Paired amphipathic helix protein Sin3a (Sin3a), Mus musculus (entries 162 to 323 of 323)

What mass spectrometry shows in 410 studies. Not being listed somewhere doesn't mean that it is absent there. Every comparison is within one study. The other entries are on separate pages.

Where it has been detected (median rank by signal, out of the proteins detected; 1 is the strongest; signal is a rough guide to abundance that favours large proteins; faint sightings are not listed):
pancreatic islets; #3000 of 7200 (4 studies, 2900 to 3900)
B16 cells; #2700 of 5600 (1 study)
lung; #2900 of 6300 (13 studies, middle half 2300 to 3300)
skin fibroblasts; #2700 of 5400 (1 study)
tenocytes; #2900 of 6200 (1 study)
blood basophils; #2200 of 3700 (1 study)
stomach; #3200 of 7700 (3 studies, 2500 to 4000)
late 2-cell embryo; #2700 of 5200 (2 studies, 2300 to 3100)
iKras PDAC cells; #2700 of 5100 (1 study)
ovary; #3100 of 6900 (2 studies, 2300 to 3900)
embryonic cerebral cortex; #3000 of 6200 (2 studies, 2800 to 3100)
liver; #3100 of 6900 (22 studies, middle half 2500 to 4200)
cardiac outflow tract; #3000 of 6200 (1 study)
gastric epithelial cells; #2600 of 4400 (1 study)
back skin; #2300 of 3600 (1 study)
brain; #3200 of 6900 (13 studies, middle half 2800 to 4300)
cultured microglia; #3300 of 7000 (1 study)
peritoneal macrophages; #3200 of 6800 (1 study)
GT1-7 cells; #2600 of 4200 (1 study)
midbrain; #2800 of 5100 (1 study)
brain endothelial cells; #3200 of 6400 (2 studies, 2000 to 4400)
intestine; #3500 of 7600 (3 studies, 2800 to 3600)
Pfa1 cells; #2500 of 4100 (1 study)
Hoxb8-derived macrophages; #2900 of 5100 (2 studies, 2500 to 3200)
colon; #3100 of 6100 (6 studies, 2000 to 4500)
subcutaneous white adipose tissue; #3400 of 7100 (2 studies, 2800 to 4000)
cardiomyocytes; #3000 of 5800 (2 studies, 1900 to 4200)
oocytes; #2500 of 3900 (2 studies, 1400 to 3600)
Paneth cells (Mus musculus with Salmonella enterica); #2700 of 4600 (1 study)
muscle; #2400 of 3500 (1 study)
hepatocytes; #3400 of 7100 (2 studies, 2800 to 4100)
Paneth cells; #2800 of 4600 (1 study)
bEnd.3 cells; #3000 of 5300 (2 studies, 2500 to 3500)
spinal cord neural stem cells; #3100 of 5400 (1 study)
kidney medullary cells; #2700 of 4200 (1 study)
heart; #2900 of 4900 (7 studies, 2000 to 3900)
small intestine epithelium; #2900 of 4900 (1 study)
brown adipose tissue; #3500 of 6600 (2 studies, 2400 to 4600)
diaphragm; #3400 of 6100 (1 study)
nucleus pulposus; #2800 of 4300 (1 study)
spinal cord stem cell cultures; #3100 of 4900 (1 study)
glomerulus; #2800 of 4200 (3 studies, 2400 to 2900)
cerebellum; #3700 of 6700 (4 studies, 2500 to 4000)
primary neurons; #4400 of 9200 (1 study)
sciatic nerve; #3900 of 7000 (3 studies, 3700 to 4000)
visceral adipose tissue; #4400 of 8700 (1 study)
cerebral cortex; #4000 of 7000 (4 studies, 3700 to 5000)
subcutaneous adipose tissue; #4400 of 8700 (1 study)
striatum; #3900 of 6500 (3 studies, 2500 to 4500)
prefrontal cortex; #3900 of 6200 (1 study)
dorsal root ganglion; #4700 of 8800 (2 studies, 3700 to 5700)
hippocampus; #4300 of 7300 (5 studies, 2000 to 4400)
mini-oocytes; #4000 of 6000 (1 study)
thalamus; #4800 of 8800 (1 study)
adipose tissue; #4200 of 6500 (1 study)
spinal cord; #4400 of 6900 (1 study)
epididymal white adipose tissue; #4200 of 6200 (3 studies, 3000 to 4300)
pancreas; #4800 of 7400 (2 studies, 4600 to 5000)

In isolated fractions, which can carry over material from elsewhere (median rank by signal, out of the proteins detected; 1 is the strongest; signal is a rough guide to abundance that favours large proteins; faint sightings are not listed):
embryonic stem cells, nuclear extract; #140 of 3200 (2 studies, 96 to 180)
embryonic fibroblasts, chromatin gradient fraction 2; #120 of 1900 (1 study)
early differentiated embryonic stem cells, chromatin; #270 of 4200 (1 study)
forebrain excitatory neurons, nucleus; #210 of 2100 (1 study)
C2C12 cells, nucleus; #400 of 5800 (1 study)
epiblast stem cells, chromatin; #330 of 4000 (1 study)
embryonic fibroblasts, chromatin gradient fraction 3; #170 of 990 (1 study)
embryonic stem cells, chromatin; #330 of 3400 (6 studies, 180 to 550)
embryonic stem cells, nucleus; #390 of 4200 (3 studies, 240 to 560)
stem cells, chromatin; #580 of 4600 (1 study)
brain, pericentric heterochromatin; #480 of 2800 (1 study)
pancreas, soluble fraction; #580 of 4000 (1 study)
brain, nucleus; #510 of 3100 (1 study)
pluripotent stem cells, chromatin; #690 of 5600 (1 study)
liver, pericentric heterochromatin; #480 of 2100 (1 study)
liver, nucleus; #580 of 2800 (1 study)
embryonic stem cells, cytosol; #870 of 3300 (1 study)
embryonic stem cells, mitotic chromosomes; #870 of 3100 (1 study)
brain endothelial cells, extracellular vesicles; #1100 of 4900 (1 study)
mesothelial cells, membranes; #1300 of 6000 (1 study)
bone marrow, membranes; #1600 of 8500 (1 study)
liver, nuclear extract; #1900 of 6500 (1 study)
bone marrow, cytoplasm; #2000 of 7300 (1 study)
lung, nuclear extract; #2100 of 7400 (1 study)

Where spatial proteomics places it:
nucleolus; kidney

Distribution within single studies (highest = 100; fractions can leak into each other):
glomerular endothelial cells 100, mesangial cells 79, podocytes 45
MII oocytes 100, late 1-cell embryo 39, late 2-cell embryo 17
MII oocytes 100, blastocyst 44, late 1-cell embryo 42, morula 28, down to late 2-cell embryo 18
microglia 100, cultured microglia 25, BV-2 cells 15
bone marrow 100, spleen 93, lung 68, small intestine 65, down to subcutaneous white adipose tissue 44
paw skin 100, dorsal root ganglion 53, sciatic nerve 41, dorsal spinal cord 24
fractions of neural stem cells: nucleus 100, whole 23, cytosol 12
cerebellum 100, olfactory bulb 79, hippocampus 58, septum 54, down to tectum 45

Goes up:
blastocyst vs full-grown oocyte, in blastocysts from C57BL/6J female x PWK/PhJ male mice, cultured in vitro from 8-cell embryos vs full-grown oocytes of C57BL/6J female mice: quantified only in Blastocyst (n=2)
CYLD-deficient vs wild-type, day 4 of reprogramming, in mouse embryonic fibroblasts and early iPSC colonies during reprogramming with Yamanaka factors: 1.8-fold (n=3)
MG132 (9 h) vs untreated (9 h), in cultured early preimplantation embryos of mice: 3.1-fold (n=2)
mTOR inhibitor (48 h) vs untreated, in mouse E14 embryonic stem cells: 1.5-fold (n=3)
osmotic stress (sucrose 450 mosm/L, 24 h) vs control medium, both Bpgm knockdown, in mouse embryonic fibroblast (MEF) cells: 1.5-fold (n=5)
Mov10l1 conditional knockout vs littermate control, in testes of adult mice: 2.1-fold (n=5)
young plasma sEV injection vs PBS injection, in testis of 21-month-old male C57BL/6J mice: 1.5-fold (n=4)

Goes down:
LPS + IL-4 stimulation vs naive, in primary B cells from mouse lymph nodes, activated in culture: 1.6-fold (n=3)
anti-CD40 + IL-4 (40 h) vs naive, in B cells purified from lymph nodes of adult C57BL/6 mice: 1.5-fold (n=3)
anti-IgM (40 h) vs naive, in B cells purified from lymph nodes of adult C57BL/6 mice: 1.6-fold (n=3)
anti-IgM + anti-CD40 (40 h) vs naive, in B cells purified from lymph nodes of adult C57BL/6 mice: 1.7-fold (n=3)
anti-IgM + anti-CD40 + IL-4 (40 h) vs naive, in B cells purified from lymph nodes of adult C57BL/6 mice: 1.7-fold (n=3)
anti-IgM + IL-4 (40 h) vs naive, in B cells purified from lymph nodes of adult C57BL/6 mice: 1.6-fold (n=3)
Compound 27 Elovl1 inhibitor (5 days) vs vehicle, in cytoplasmic fraction of bone marrow cells from INR leukemic mice co-cultured with bone marrow endothelial cells: 1.5-fold (n=3)
Compound 27 Elovl1 inhibitor (7 days) vs vehicle, in membrane fraction of bone marrow cells from INR leukemic mice co-cultured with bone marrow endothelial cells: 2-fold (n=3)
CD3/CD28 activation for 48 h vs non-stimulated, empty vector, in primary CD4+ T cells from mice transduced with an empty vector: 1.6-fold (n=4)
CD3/CD28 stimulation for 48 h vs not stimulated, Foxk1 knockout, in CD8+ T cells from wild-type mice: 1.6-fold (n=4)
untreated culture for 12 h vs 0 h, in cultured early preimplantation embryos of mice: 3.2-fold (n=2)
LPS (6 h) vs untreated, in MARCKS knockout cells, in immortalized mouse macrophages with CRISPR MARCKS knockout: 1.5-fold (n=3)
high-fat diet-induced obesity vs chow-fed control, in inguinal white adipose tissue of adult male C57BL/6J mice: 1.7-fold (n=5)
4 weeks vs 1 week of age, in kidney of C57BL/6J mice: 1.9-fold (n=10)
late 1-cell embryos vs MII oocytes, in late 1-cell embryos of B6D2F1 mice vs metaphase II oocytes of B6D2F1 mice: 2.6-fold (n=2)
late 1-cell embryo vs MII oocyte, in mouse oocytes and preimplantation embryos: 2.4-fold (n=3)
late 2-cell embryo vs late 1-cell embryo, in mouse oocytes and preimplantation embryos: 2.3-fold (n=3)
4 weeks vs 1 week of age, in liver of C57BL/6J mice: 1.6-fold (n=10)
IgE and IL-4 vs untreated, in cultured primary mouse mast cells: 1.9-fold (n=4)
IgE, IL-4 and IL-33 vs untreated, in cultured primary mouse mast cells: 2-fold (n=4)
E15.5 vs E14, in neocortex lysate of CD-1 mice: 2.1-fold (n=3)
P0 vs E17, in neocortex lysate of CD-1 mice: 1.9-fold (n=3)
beta-cell Vps41 knockout vs floxed control, in pancreatic islets of female mice: 1.6-fold (n=3)
ERK inhibitor (24 h) vs DMSO, in primary myoblasts isolated from mouse gastrocnemius muscle and expanded in culture: 5.5-fold (n=3)
HDAC1 knockout vs wild type, under classical Th2 polarisation, in in vitro polarised CD4+ T cells from spleen and lymph nodes of mice: 1.4-fold (n=4)
HDAC1 knockout vs wild type, under pathogenic Th2 polarisation, in in vitro polarised CD4+ T cells from spleen and lymph nodes of mice: 1.5-fold (n=3)

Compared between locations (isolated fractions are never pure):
isolated brain endothelial cells vs full brain tissue, in Mus musculus: 16-fold higher (n=4)
cerebellum vs frontal cortex, in Mus musculus: 1.8-fold higher (n=8)
dorsal spinal cord vs dorsal root ganglia, in Mus musculus: 2.2-fold lower (n=6)
nuclear extract vs cytosolic fraction, in fractions of E14 mouse embryonic stem cells: 7.7-fold higher (n=2)
villi vs crypts, both pair-fed, in Mus musculus: 1.8-fold lower (n=7)
kidney vs liver, ZT4, in Mus musculus nuclear extract: 1.6-fold lower (n=3)
lung vs liver, ZT10, in Mus musculus nuclear extract: 1.8-fold higher (n=3)
nucleus vs whole cell input, in mouse neural stem cells: 4.3-fold higher (n=4)
nucleus vs cytosol, in mouse neural stem cells: 8.7-fold higher (n=4)
podocytes vs endothelial cells, in Mus musculus: 2.1-fold lower (n=5)
outer nuclear layer vs photoreceptor segments, in control mice, in Mus musculus: 3.9-fold higher (n=6)
exosomes vs parental cell lysate, in Mus musculus T-cell blasts: 3.5-fold lower (n=3)
TIS vs parental cell lysate, in Mus musculus T-cell blasts: 20-fold lower (n=3)
exosomes vs parental cell lysate, in Mus musculus T-cell blasts: quantified only in CD8 T cells (n=3)

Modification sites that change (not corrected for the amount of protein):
S10 phosphorylation (Q60520): etoposide (0.5 µM, 4 h) vs untreated, in mouse embryonic stem cells grown in SILAC medium: 1.8-fold lower (n=2)
S1113 phosphorylation (Q60520): chronic insulin vs untreated, both insulin-stimulated, in mouse 3T3-L1 adipocytes differentiated in culture: 1.8-fold lower (n=4)
S1113 phosphorylation (Q60520): quizartinib (24 h) vs untreated, in mouse Ba/F3 cells expressing FLT3-ITD with the insertion in the juxtamembrane domain: 1.8-fold higher (n=4)
S274 phosphorylation (Q60520): JAK2 V617F vs wild-type JAK2, both untreated, in mouse Ba/F3 pro-B cells expressing JAK2: quantified only in WT untreated (n=4)
S277 phosphorylation (Q60520): JAK2 V617F vs wild-type JAK2, both untreated, in mouse Ba/F3 pro-B cells expressing JAK2: 2.4-fold higher (n=4)
S277 phosphorylation (Q60520): ruxolitinib and EPO vs EPO alone, wild-type JAK2, in mouse Ba/F3 pro-B cells expressing JAK2: 1.8-fold higher (n=4)
S277 phosphorylation (Q60520): long-acting glucagon analogue vs vehicle, chow diet, in liver of mice: 1.9-fold higher (n=4)
S431 phosphorylation (Q60520): insulin stimulation vs no insulin, both untreated, in 3T3-L1 adipocytes differentiated in culture from fibroblasts: quantified only in control insulin (n=4)
S431 phosphorylation (Q60520): insulin (100 nM, 10 min) vs no insulin, in control cells, in mouse 3T3-L1 adipocytes differentiated in culture: 20-fold higher (n=6)
S431 phosphorylation (Q60520): insulin (100 nM, 10 min) vs no insulin, in dexamethasone-treated cells, in mouse 3T3-L1 adipocytes differentiated in culture: 6.8-fold higher (n=4)
S431 phosphorylation (Q60520): insulin (100 nM, 10 min) vs no insulin, in MPQ-treated cells, in mouse 3T3-L1 adipocytes differentiated in culture: 15-fold higher (n=4)
S431 phosphorylation (Q60520): insulin (100 nM, 10 min) vs no insulin, in antimycin A-treated cells, in mouse 3T3-L1 adipocytes differentiated in culture: 13-fold higher (n=4); this study has 2 more such comparisons
S431 phosphorylation (Q60520): JAK2 V617F vs wild-type JAK2, both untreated, in mouse Ba/F3 pro-B cells expressing JAK2: 3.9-fold higher (n=4)
S431 phosphorylation (Q60520): HBSS starvation (1 h) vs fed DMEM, in ULK1-re-expressing cells, in ULK1/ULK2 double knockout mouse embryonic fibroblasts: 3.4-fold lower (n=5)
S431 phosphorylation (Q60520): enalapril and metoprolol vs saline, in sham-operated mice, in left ventricle tissue of adult mice: 3.7-fold lower (n=6)
S452 phosphorylation (Q60520): high KCl (56 mM, 5 min) vs low KCl (5.6 mM, 5 min), in cultured hippocampal neurons from mouse embryos (DIV21): 2.3-fold higher (n=4)
S452 phosphorylation (Q60520): pilocarpine-induced status epilepticus vs mock treatment, both 4 h after, diazepam given to both, in hippocampus of adult male C57BL/6N mice: 2.2-fold lower (n=4)
S941 phosphorylation (Q60520): quizartinib (24 h) vs untreated, in mouse Ba/F3 cells expressing FLT3-ITD with the insertion in the juxtamembrane domain: 1.7-fold higher (n=4)
T266 phosphorylation (Q60520): JAK2 V617F vs wild-type JAK2, both untreated, in mouse Ba/F3 pro-B cells expressing JAK2: 2.4-fold lower (n=4)
T284 phosphorylation (Q60520): BCNU and auranofin (2 h) vs untreated, both without insulin, in 3T3-L1 adipocytes differentiated in culture from fibroblasts: 3-fold higher (n=4)
T284 phosphorylation (Q60520): BCNU and auranofin (2 h) vs untreated, both stimulated with insulin, in 3T3-L1 adipocytes differentiated in culture from fibroblasts: 2.5-fold higher (n=4)
T284 phosphorylation (Q60520): JAK2 V617F vs wild-type JAK2, both untreated, in mouse Ba/F3 pro-B cells expressing JAK2: 2.5-fold higher (n=4)
T284 phosphorylation (Q60520): quizartinib (24 h) vs untreated, in mouse Ba/F3 cells expressing FLT3-ITD with the insertion in the juxtamembrane domain: 3.6-fold lower (n=4)
T436 phosphorylation (Q60520): JAK2 V617F vs wild-type JAK2, both untreated, in mouse Ba/F3 pro-B cells expressing JAK2: 3.4-fold higher (n=4)